== Proteins from human HEK293T cell lysate captured by free Strep-tagged ubiquitin compared with empty Strep-Tactin beads ==

Recombinant human ubiquitin carrying an N-terminal Strep-tag II was incubated with HEK293T cell lysate and captured on Strep-Tactin resin. The bound proteins were compared with those retained by resin alone. This pull-down serves as a control for proteins that recognise ubiquitin itself rather than a ubiquitylated substrate.

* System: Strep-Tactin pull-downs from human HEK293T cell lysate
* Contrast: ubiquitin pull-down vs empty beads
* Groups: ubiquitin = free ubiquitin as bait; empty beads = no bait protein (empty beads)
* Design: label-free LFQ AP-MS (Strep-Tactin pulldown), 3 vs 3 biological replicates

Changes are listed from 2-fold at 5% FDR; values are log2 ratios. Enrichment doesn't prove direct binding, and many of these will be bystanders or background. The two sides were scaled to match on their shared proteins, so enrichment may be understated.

Of 1646 proteins compared, 316 were enriched.

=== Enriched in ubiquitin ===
* OTUB1 – Ubiquitin thioesterase OTUB1 | +22.7
* UBR2 – E3 ubiquitin-protein ligase UBR2 | +16.4
* CUL3 – Cullin-3 | +13.9
* NEDD4L – E3 ubiquitin-protein ligase NEDD4-like | +13.0
* USP5 – Ubiquitin carboxyl-terminal hydrolase 5 | +12.5
* CUL2 – Cullin-2 | +12.4
* GET4 – Golgi to ER traffic protein 4 homolog | +12.4
* WRNIP1 – ATPase WRNIP1 | +12.3
* USP24 – Ubiquitin carboxyl-terminal hydrolase 24 | +12.2
* UBA6 – Ubiquitin-like modifier-activating enzyme 6 | +12.1
* UCHL1 – Ubiquitin carboxyl-terminal hydrolase isozyme L1 | +11.5
* BAG6 – Large proline-rich protein BAG6 | +11.4
* HECTD1 – E3 ubiquitin-protein ligase HECTD1 | +11.3
* UBR1 – E3 ubiquitin-protein ligase UBR1 | +11.2
* MKLN1 – Muskelin | +11.0
* UBL4A – Ubiquitin-like protein 4A | +10.9
* CUL1 – Cullin-1 | +10.9
* UCHL5 – Ubiquitin carboxyl-terminal hydrolase isozyme L5 | +10.8
* RAD18 – E3 ubiquitin-protein ligase RAD18 | +10.8
* UBE2K – Ubiquitin-conjugating enzyme E2 K | +10.7
* PCNA – Proliferating cell nuclear antigen | +10.6
* RANBP9 – Ran-binding protein 9 | +10.4
* RNF126 – E3 ubiquitin-protein ligase RNF126 | +10.3
* AMOTL1 – Angiomotin-like protein 1 | +10.2
* TOM1L2 – TOM1-like protein 2 | +9.9
* MYCBP2 – E3 ubiquitin-protein ligase MYCBP2 | +9.7
* UBA1 – Ubiquitin-like modifier-activating enzyme 1 | +9.4
* HUWE1 – E3 ubiquitin-protein ligase HUWE1 | +9.4
* HERC4 – Probable E3 ubiquitin-protein ligase HERC4 | +9.3
* HLTF – Helicase-like transcription factor | +8.4
* UBE3C – Ubiquitin-protein ligase E3C | +8.2
* ARMC8 – Armadillo repeat-containing protein 8 | +8.0
* NPLOC4 – Nuclear protein localization protein 4 homolog | +8.0
* GET3 – ATPase GET3 | +7.8
* ANKRD13A – Ankyrin repeat domain-containing protein 13A | +7.8
* GLUD1/GLUD2 – Glutamate dehydrogenase 1, mitochondrial | +7.6
* MAEA – E3 ubiquitin-protein transferase MAEA | +7.6
* NCS1 – Neuronal calcium sensor 1 | +7.5
* FBXO3 – F-box only protein 3 | +7.5
* BABAM1 – BRISC and BRCA1-A complex member 1 | +7.4
* UFD1 – Ubiquitin recognition factor in ER-associated degradation protein 1 | +7.2
* SCAMP3 – Secretory carrier-associated membrane protein 3 | +7.1
* USP7 – Ubiquitin carboxyl-terminal hydrolase 7 | +7.1
* BRCC3 – Lys-63-specific deubiquitinase BRCC36 | +7.0
* UBE2O – (E3-independent) E2 ubiquitin-conjugating enzyme | +7.0
* BABAM2 – BRISC and BRCA1-A complex member 2 | +7.0
* ZER1 – Protein zer-1 homolog | +6.9
* UBE2N – Ubiquitin-conjugating enzyme E2 N | +6.8
* TOM1 – Target of Myb1 membrane trafficking protein | +6.3
* KLHL22 – Kelch-like protein 22 | +6.3
* RAD23A – UV excision repair protein RAD23 homolog A | +5.9
* DIABLO – Diablo IAP-binding mitochondrial protein | +5.9
* MYO6 – Unconventional myosin-VI | +5.8
* DCAF1 – DDB1- and CUL4-associated factor 1 | +5.8
* ACLY – ATP-citrate synthase | +5.8
* YPEL5 – Protein yippee-like 5 | +5.5
* PMPCB – Mitochondrial-processing peptidase subunit beta | +5.5
* PSMF1 – Proteasome inhibitor PI31 subunit | +5.3
* TIMM8B – Mitochondrial import inner membrane translocase subunit Tim8 B | +5.2
* HTRA2 – Serine protease HTRA2, mitochondrial | +5.2
* WDR26 – WD repeat-containing protein 26 | +5.0
* BIRC6 – Dual E2 ubiquitin-conjugating enzyme/E3 ubiquitin-protein ligase BIRC6 | +5.0
* SHKBP1 – SH3KBP1-binding protein 1 | +5.0
* ARIH1 – E3 ubiquitin-protein ligase ARIH1 | +4.8
* KCMF1 – E3 ubiquitin-protein ligase KCMF1 | +4.7
* PSMD6 – 26S proteasome non-ATPase regulatory subunit 6 | +4.6
* GPS1 – COP9 signalosome complex subunit 1 | +4.6
* TIMM13 – Mitochondrial import inner membrane translocase subunit Tim13 | +4.6
* GID8 – Glucose-induced degradation protein 8 homolog | +4.4
* NIPSNAP1 – Protein NipSnap homolog 1 | +4.4
* USP34 – Ubiquitin carboxyl-terminal hydrolase 34 | +4.4
* USP9Y – Ubiquitin carboxyl-terminal hydrolase 9Y | +4.4
* UIMC1 – BRCA1-A complex subunit RAP80 | +4.4
* TCAF1 – TRPM8 channel-associated factor 1 | +4.3
* USP15 – Ubiquitin carboxyl-terminal hydrolase 15 | +4.3
* CUL4B – Cullin-4B | +4.3
* UBR5 – E3 ubiquitin-protein ligase UBR5 | +4.3
* RAD23B – UV excision repair protein RAD23 homolog B | +4.3
* S100A11 – Protein S100-A11 | +4.2
* PSMC6 – 26S proteasome regulatory subunit 10B | +4.2
* PMPCA – Mitochondrial-processing peptidase subunit alpha | +4.2
* PSMD13 – 26S proteasome non-ATPase regulatory subunit 13 | +4.2
* KLHDC3 – Kelch domain-containing protein 3 | +4.1
* ANAPC11 – Anaphase-promoting complex subunit 11 | +4.1
* VCP – Transitional endoplasmic reticulum ATPase | +4.1
* UBR4 – E3 ubiquitin-protein ligase UBR4 | +4.0
* PSMC2 – 26S proteasome regulatory subunit 7 | +4.0
* PSMB6 – Proteasome subunit beta type-6 | +3.9
* ADRM1 – Proteasomal ubiquitin receptor ADRM1 | +3.9
* TOLLIP – Toll-interacting protein | +3.9
* RNF40 – E3 ubiquitin-protein ligase BRE1B | +3.9
* PSMC1 – 26S proteasome regulatory subunit 4 | +3.8
* PSMC4 – 26S proteasome regulatory subunit 6B | +3.8
* COPS2 – COP9 signalosome complex subunit 2 | +3.8
* COPS6 – COP9 signalosome complex subunit 6 | +3.8
* CS – Citrate synthase, mitochondrial | +3.8
* PSMC5 – 26S proteasome regulatory subunit 8 | +3.8
* PSMD12 – 26S proteasome non-ATPase regulatory subunit 12 | +3.8
* ZNF511 – Zinc finger protein 511 | +3.8
* EPS15 – Epidermal growth factor receptor substrate 15 | +3.7
* ARHGEF1 – Rho guanine nucleotide exchange factor 1 | +3.7
* PSMD1 – 26S proteasome non-ATPase regulatory subunit 1 | +3.7
* PSMD2 – 26S proteasome non-ATPase regulatory subunit 2 | +3.7
* PSMD3 – 26S proteasome non-ATPase regulatory subunit 3 | +3.6
* PSMB7 – Proteasome subunit beta type-7 | +3.6
* WBP2 – WW domain binding protein 2 | +3.6
* NEDD8 – Ubiquitin-like protein NEDD8 | +3.6
* PSMD14 – 26S proteasome non-ATPase regulatory subunit 14 | +3.5
* VDAC1 – Non-selective voltage-gated ion channel VDAC1 | +3.5
* PSMD7 – 26S proteasome non-ATPase regulatory subunit 7 | +3.4
* VAMP3 – Vesicle-associated membrane protein 3 | +3.4
* PSMC3 – 26S proteasome regulatory subunit 6A | +3.3
* PSMB1 – Proteasome subunit beta type-1 | +3.3
* PSMD8 – 26S proteasome non-ATPase regulatory subunit 8 | +3.3
* ELOC – Elongin-C | +3.3
* HSPA1L – Heat shock 70 kDa protein 1-like | +3.2
* AP2A1 – AP-2 complex subunit alpha-1 | +3.2
* HADHB – Trifunctional enzyme subunit beta, mitochondrial | +3.1
* PSMD4 – 26S proteasome non-ATPase regulatory subunit 4 | +3.1
* ELOB – Elongin-B | +3.1
* PSMB5 – Proteasome subunit beta type-5 | +3.1
* ABHD10 – Palmitoyl-protein thioesterase ABHD10, mitochondrial | +3.0
* PSMD11 – 26S proteasome non-ATPase regulatory subunit 11 | +3.0
* SQSTM1 – Sequestosome-1 | +3.0
* KCTD3 – BTB/POZ domain-containing protein KCTD3 | +2.9
* PSMA3 – Proteasome subunit alpha type-3 | +2.9
* HSPBP1 – Hsp70-binding protein 1 | +2.9
* HADHA – Trifunctional enzyme subunit alpha, mitochondrial | +2.8
* ATP1A1 – Sodium/potassium-transporting ATPase subunit alpha-1 | +2.8
* COPS7A – COP9 signalosome complex subunit 7a | +2.8
* SLC3A2 – Amino acid transporter heavy chain SLC3A2 | +2.8
* RAB7A – Ras-related protein Rab-7a | +2.8
* AMOT – Angiomotin | +2.8
* PSMA4 – Proteasome subunit alpha type-4 | +2.7
* PSMD10 – 26S proteasome non-ATPase regulatory subunit 10 | +2.7
* ACADSB – Short/branched chain specific acyl-CoA dehydrogenase, mitochondrial | +2.7
* PSMB4 – Proteasome subunit beta type-4 | +2.7
* PSMA6 – Proteasome subunit alpha type-6 | +2.7
* GCDH – Glutaryl-CoA dehydrogenase, mitochondrial | +2.7
* OLA1 – Obg-like ATPase 1 | +2.7
* PSMB2 – Proteasome subunit beta type-2 | +2.7
* SKP1 – S-phase kinase-associated protein 1 | +2.7
* PSMA7 – Proteasome subunit alpha type-7 | +2.6
* VDAC2 – Non-selective voltage-gated ion channel VDAC2 | +2.6
* PGRMC1 – Membrane-associated progesterone receptor component 1 | +2.6
* PSMA2 – Proteasome subunit alpha type-2 | +2.5
* GDI2 – Rab GDP dissociation inhibitor beta | +2.5
* PSMA5 – Proteasome subunit alpha type-5 | +2.5
* AP2S1 – AP-2 complex subunit sigma | +2.5
* PEF1 – Peflin | +2.5
* PSMB3 – Proteasome subunit beta type-3 | +2.5
* RAB5C – Ras-related protein Rab-5C | +2.4
* UBQLN1 – Ubiquilin-1 | +2.4
* USP9X – Ubiquitin carboxyl-terminal hydrolase 9X | +2.4
* COPS5 – COP9 signalosome complex subunit 5 | +2.4
* NISCH – Nischarin | +2.4
* PDCD6 – Programmed cell death protein 6 | +2.3
* ZZEF1 – Zinc finger ZZ-type and EF-hand domain-containing protein 1 | +2.3
* PSMA1 – Proteasome subunit alpha type-1 | +2.3
* COPS7B – COP9 signalosome complex subunit 7b | +2.3
* ACADM – Medium-chain specific acyl-CoA dehydrogenase, mitochondrial | +2.3
* POLR2A – DNA-directed RNA polymerase II subunit RPB1 | +2.3
* RAB2A/RAB2B – Ras-related protein Rab-2A | +2.2
* MYO1C – Unconventional myosin-Ic | +2.2
* UBQLN4 – Ubiquilin-4 | +2.2
* POLR2D – DNA-directed RNA polymerase II subunit RPB4 | +2.1
* EPS15L1 – Epidermal growth factor receptor substrate 15-like 1 | +2.1
* CPT2 – Carnitine O-palmitoyltransferase 2, mitochondrial | +2.1
* RBFOX2 – RNA binding protein fox-1 homolog 2 | +2.1
* COPS4 – COP9 signalosome complex subunit 4 | +2.1
* PSME4 – Proteasome activator complex subunit 4 | +2.1
* RAB11B/RAB11A – Ras-related protein Rab-11B | +2.1
* RAB6B/RAB6A – Ras-related protein Rab-6B | +2.1
* COPS8 – COP9 signalosome complex subunit 8 | +2.0
* PIK3R4 – Phosphoinositide 3-kinase regulatory subunit 4 | +2.0
* DYNLL1 – Dynein light chain 1, cytoplasmic | +2.0
* NDUFA5 – NADH dehydrogenase [ubiquinone] 1 alpha subcomplex subunit 5 | +2.0
* TUBA1B – Tubulin alpha-1B chain | +2.0
* HSPA6 – Heat shock 70 kDa protein 6 | +2.0
* CDC26 – Anaphase-promoting complex subunit CDC26 | +2.0
* POLR2B – DNA-directed RNA polymerase II subunit RPB2 | +2.0
* ANP32A – Acidic leucine-rich nuclear phosphoprotein 32 family member A | +2.0
* POLR2J/POLR2J3/POLR2J2 – DNA-directed RNA polymerase II subunit RPB11-a | +1.9
* AP2M1 – AP-2 complex subunit mu | +1.9
* TUBB8 – Tubulin beta-8 chain | +1.9
* STAM2 – Signal transducing adapter molecule 2 | +1.9
* ACAD9 – Complex I assembly factor ACAD9, mitochondrial | +1.8
* DNAJA2 – DnaJ homolog subfamily A member 2 | +1.8
* GEMIN4 – Gem-associated protein 4 | +1.8
* ATP5F1C – ATP synthase F(1) complex subunit gamma, mitochondrial | +1.8
* IDH3A – Isocitrate dehydrogenase [NAD] subunit alpha, mitochondrial | +1.8
* PAAF1 – Proteasomal ATPase-associated factor 1 | +1.7
* TUBB6 – Tubulin beta-6 chain | +1.7
* RPN1 – Dolichyl-diphosphooligosaccharide--protein glycosyltransferase subunit 1 | +1.7
* HPCAL1 – Hippocalcin-like protein 1 | +1.7
* TCF25 – Ribosome quality control complex subunit TCF25 | +1.7
* DNAJA3 – DnaJ homolog subfamily A member 3, mitochondrial | +1.7
* SLC25A6/SLC25A4 – ADP/ATP translocase 3 | +1.7
* DDA1 – DET1- and DDB1-associated protein 1 | +1.6
* AKAP8 – A-kinase anchor protein 8 | +1.6
* SHMT2 – Serine hydroxymethyltransferase, mitochondrial | +1.6
* HSPE1 – 10 kDa heat shock protein, mitochondrial | +1.6
* TUBB4B – Tubulin beta-4B chain | +1.6
* CDK1 – Cyclin-dependent kinase 1 | +1.6
* TFRC – Transferrin receptor protein 1 | +1.5
* UBQLN2 – Ubiquilin-2 | +1.5
* TUBA1A/TUBA3E – Tubulin alpha-1A chain | +1.5
* QKI – KH domain-containing RNA-binding protein QKI | +1.5
* TUBB4A – Tubulin beta-4A chain | +1.5
* DNAJA1 – DnaJ homolog subfamily A member 1 | +1.5
* TUBB – Tubulin beta chain | +1.4
* KPNA1 – Importin subunit alpha-5 | +1.4
* SGTA – Small glutamine-rich tetratricopeptide repeat-containing protein alpha | +1.4
* ANK3 – Ankyrin-3 | +1.4
* ACSL3 – Fatty acid CoA ligase Acsl3 | +1.4
* RAP1B – Ras-related protein Rap-1b | +1.4
* RAB1B/RAB1C/RAB1A – Ras-related protein Rab-1B | +1.3
* ANAPC16 – Anaphase-promoting complex subunit 16 | +1.3
* PHGDH – D-3-phosphoglycerate dehydrogenase | +1.3
* TUBB2B – Tubulin beta-2B chain | +1.2
* HNRNPUL1 – Heterogeneous nuclear ribonucleoprotein U-like protein 1 | +1.2
* CTNNA1 – Catenin alpha-1 | +1.2
* POLR2C – DNA-directed RNA polymerase II subunit RPB3 | +1.2
* RPL23 – Large ribosomal subunit protein uL14 | +1.1

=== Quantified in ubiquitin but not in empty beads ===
* BRAP – BRCA1-associated protein | 3/3 replicates
* UBR3 – E3 ubiquitin-protein ligase UBR3 | 3/3 replicates
* TRAF2 – TNF receptor-associated factor 2 | 3/3 replicates
* UBE2E1 – Ubiquitin-conjugating enzyme E2 E1 | 3/3 replicates
* XIAP – E3 ubiquitin-protein ligase XIAP | 3/3 replicates
* NEDD4 – E3 ubiquitin-protein ligase NEDD4 | 3/3 replicates
* HERC1 – Probable E3 ubiquitin-protein ligase HERC1 | 3/3 replicates
* APPBP2 – Amyloid protein-binding protein 2 | 3/3 replicates
* UBE2A – Ubiquitin-conjugating enzyme E2 A | 3/3 replicates
* RMND5A – E3 ubiquitin-protein transferase RMND5A | 3/3 replicates
* RBCK1 – RanBP-type and C3HC4-type zinc finger-containing protein 1 | 3/3 replicates
* UBAC1 – Ubiquitin-associated domain-containing protein 1 | 3/3 replicates
* FBXL15 – F-box/LRR-repeat protein 15 | 3/3 replicates
* ITCH – E3 ubiquitin-protein ligase Itchy homolog | 3/3 replicates
* RANBP10 – Ran-binding protein 10 | 3/3 replicates
* RIOK3 – Serine/threonine-protein kinase RIO3 | 3/3 replicates
* UBE2D4 – Ubiquitin-conjugating enzyme E2 D4 | 3/3 replicates
* ZYG11B – Protein zyg-11 homolog B | 3/3 replicates
* GID4 – Glucose-induced degradation protein 4 homolog | 3/3 replicates
* RABGEF1 – Rab5 GDP/GTP exchange factor | 3/3 replicates
* RNF220 – E3 ubiquitin-protein ligase RNF220 | 3/3 replicates
* RLIM – E3 ubiquitin-protein ligase RLIM | 3/3 replicates
* UBE2G1 – Ubiquitin-conjugating enzyme E2 G1 | 3/3 replicates
* UBE3A – Ubiquitin-protein ligase E3A | 3/3 replicates
* CALCOCO2 – Calcium-binding and coiled-coil domain-containing protein 2 | 3/3 replicates
* HERC3 – Probable E3 ubiquitin-protein ligase HERC3 | 3/3 replicates
* RNF25 – E3 ubiquitin-protein ligase RNF25 | 3/3 replicates
* RNF115 – E3 ubiquitin-protein ligase RNF115 | 3/3 replicates
* KBTBD7 – Kelch repeat and BTB domain-containing protein 7 | 3/3 replicates
* FBXO6 – F-box only protein 6 | 3/3 replicates
* CUEDC1 – CUE domain-containing protein 1 | 3/3 replicates
* KLHDC2 – Kelch domain-containing protein 2 | 3/3 replicates
* MAGED4 – Melanoma-associated antigen D4 | 3/3 replicates
* FEM1C – Protein fem-1 homolog C | 3/3 replicates
* MINDY1 – Ubiquitin carboxyl-terminal hydrolase MINDY-1 | 3/3 replicates
* MORC4 – MORC family CW-type zinc finger protein 4 | 3/3 replicates
* DNAJB2 – DnaJ homolog subfamily B member 2 | 3/3 replicates
* AGTRAP – Type-1 angiotensin II receptor-associated protein | 3/3 replicates
* FEM1B – Protein fem-1 homolog B | 3/3 replicates
* SPART – Spartin | 3/3 replicates
* PJA1 – E3 ubiquitin-protein ligase Praja-1 | 3/3 replicates
* KLHL25 – Kelch-like protein 25 | 3/3 replicates
* TAX1BP1 – Tax1-binding protein 1 | 3/3 replicates
* TBK1 – Serine/threonine-protein kinase TBK1 | 3/3 replicates
* PSMG1 – Proteasome assembly chaperone 1 | 3/3 replicates
* SCFD1 – Sec1 family domain-containing protein 1 | 3/3 replicates
* UBE2J2 – Ubiquitin-conjugating enzyme E2 J2 | 3/3 replicates
* UBE2Q1 – Ubiquitin-conjugating enzyme E2 Q1 | 3/3 replicates
* ATXN3 – Ataxin-3 | 3/3 replicates
* DDI2 – Protein DDI1 homolog 2 | 3/3 replicates
* CUL4A – Cullin-4A | 3/3 replicates
* ZRANB1 – Ubiquitin thioesterase ZRANB1 | 3/3 replicates
* ZUP1 – Zinc finger-containing ubiquitin peptidase 1 | 3/3 replicates
* FBXL17 – F-box/LRR-repeat protein 17 | 3/3 replicates
* RNF114 – E3 ubiquitin-protein ligase RNF114 | 3/3 replicates
* DCUN1D1 – DCN1-like protein 1 | 3/3 replicates
* ZFTRAF1 – Zinc finger TRAF-type-containing protein 1 | 3/3 replicates
* KLHL12 – Kelch-like protein 12 | 3/3 replicates
* TIFA – TRAF-interacting protein with FHA domain-containing protein A | 3/3 replicates
* HLA-A – HLA class I histocompatibility antigen, A alpha chain | 3/3 replicates
* UBE2R2 – Ubiquitin-conjugating enzyme E2 R2 | 3/3 replicates
* CDC34 – Ubiquitin-conjugating enzyme E2 R1 | 3/3 replicates
* TEX19 – Testis-expressed protein 19 | 3/3 replicates
* KLHDC10 – Kelch domain-containing protein 10 | 3/3 replicates
* FAF2 – FAS-associated factor 2 | 3/3 replicates
* SCAMP2 – Secretory carrier-associated membrane protein 2 | 3/3 replicates
* TRAF1 – TNF receptor-associated factor 1 | 3/3 replicates
* UBE2Z – Ubiquitin-conjugating enzyme E2 Z | 3/3 replicates
* USP16 – Ubiquitin carboxyl-terminal hydrolase 16 | 3/3 replicates
* MIB2 – E3 ubiquitin-protein ligase MIB2 | 3/3 replicates
* MINDY2 – Ubiquitin carboxyl-terminal hydrolase MINDY-2 | 3/3 replicates
* TMED10 – Transmembrane emp24 domain-containing protein 10 | 3/3 replicates
* EPHB2 – Ephrin type-B receptor 2 | 3/3 replicates
* VPS13C – Intermembrane lipid transfer protein VPS13C | 3/3 replicates
* SDR39U1 – Epimerase family protein SDR39U1 | 3/3 replicates
* METTL15 – 12S rRNA N(4)-cytidine methyltransferase METTL15 | 3/3 replicates
* PSMG2 – Proteasome assembly chaperone 2 | 3/3 replicates
* PCYOX1L – Prenylcysteine oxidase 1-like | 3/3 replicates
* VARS2 – Valine--tRNA ligase, mitochondrial | 3/3 replicates
* VPS25 – Vacuolar protein-sorting-associated protein 25 | 3/3 replicates
* KLHL26 – Kelch-like protein 26 | 3/3 replicates
* SIAH1 – E3 ubiquitin-protein ligase SIAH1 | 3/3 replicates
* SIL1 – Nucleotide exchange factor SIL1 | 3/3 replicates
* NARS2 – Asparaginyl-tRNA synthetase | 3/3 replicates
* FEM1A – Protein fem-1 homolog A | 3/3 replicates
* TRAF6 – TNF receptor-associated factor 6 | 3/3 replicates
* DDX20 – Probable ATP-dependent RNA helicase DDX20 | 3/3 replicates
* MARCHF7 – E3 ubiquitin-protein ligase MARCHF7 | 3/3 replicates
* TRAFD1 – TRAF-type zinc finger domain-containing protein 1 | 3/3 replicates
* EIF4G3 – Eukaryotic translation initiation factor 4 gamma 3 | 3/3 replicates
* DNAJB6 – DnaJ homolog subfamily B member 6 | 3/3 replicates
* SIRT1 – NAD-dependent protein deacetylase sirtuin-1 | 3/3 replicates

The enriched proteins are mostly ubiquitin-system components: deubiquitylases (OTUB1, USP5, UCHL1, UCHL5), E3 ligases (UBR1, UBR2, HECTD1, NEDD4L, HUWE1), cullin scaffolds, E1 and E2 enzymes, and shuttle factors such as RAD23B, UBQLN1 and the BAG6–UBL4A–GET4 complex. Some ubiquitin-processing enzymes can bind or react with free ubiquitin directly, so enrichment does not necessarily reflect a physiological complex.